**Transketolase (tkt), Staphylococcus aureus**

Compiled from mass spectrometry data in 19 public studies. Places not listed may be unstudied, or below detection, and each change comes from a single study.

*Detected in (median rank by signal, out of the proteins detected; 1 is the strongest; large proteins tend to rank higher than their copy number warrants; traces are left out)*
• cultured cells | rank 58 of 1200 (14 studies, middle half 42 to 94)

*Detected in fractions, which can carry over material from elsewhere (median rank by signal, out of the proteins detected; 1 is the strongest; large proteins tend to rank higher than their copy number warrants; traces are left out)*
• cultured cells, cytoplasm | rank 15 of 730 (1 study)
• cultured cells, insoluble fraction | rank 18 of 600 (1 study)
• cultured cells, culture medium | rank 120 of 500 (3 studies, 97 to 180)
• cultured cells, cell surface | rank 140 of 560 (1 study)

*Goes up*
• 6 µM L15 (5 h) vs DMSO — Staphylococcus aureus USA300 Lac (JE2) cells — 2x (n=4)
• SS1045B (0.5 uM, 18 h) vs DMSO vehicle — culture supernatant (secretome) of methicillin-resistant Staphylococcus aureus MRSA-1369 grown in chemically defined medium — 1.5x (n=3)

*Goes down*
• growth in milk vs growth on BHI — Staphylococcus aureus JE2 (MRSA) cultures grown on agar — 1.5x (n=5)